VIT_16s0050g00850 C2 domain-containing protein, Vitis vinifera [F6H6J3]

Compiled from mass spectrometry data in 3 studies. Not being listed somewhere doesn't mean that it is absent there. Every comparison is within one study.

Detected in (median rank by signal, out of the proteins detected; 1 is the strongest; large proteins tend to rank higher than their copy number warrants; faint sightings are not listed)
  leaf petiole — #180 of 3900 (1 study)
  leaf petiole (Vitis vinifera with Grapevine red blotch virus) — #240 of 4000 (1 study)
  berry mesocarp — #140 of 1400 (1 study)
  berry skin (Vitis vinifera with Vitis labrusca) — #220 of 820 (1 study)
  berry skin (Vitis vinifera with Vitis berlandieri with Vitis riparia) — #310 of 1000 (1 study)
  berry skin — #360 of 1000 (1 study)
  leaf (Vitis vinifera with Grapevine red blotch virus) — #630 of 3000 (1 study)
  leaf — #640 of 2900 (1 study)
  young leaf — #710 of 2400 (1 study)
  young leaf (Vitis vinifera with Grapevine red blotch virus) — #730 of 2400 (1 study)

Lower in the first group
  post-veraison vs pre-veraison, in berry mesocarp of Niagara Rosada grapevine: 3.2x (n=3)
  post-veraison vs veraison, in berry mesocarp of Niagara Rosada grapevine: 2.4x (n=3)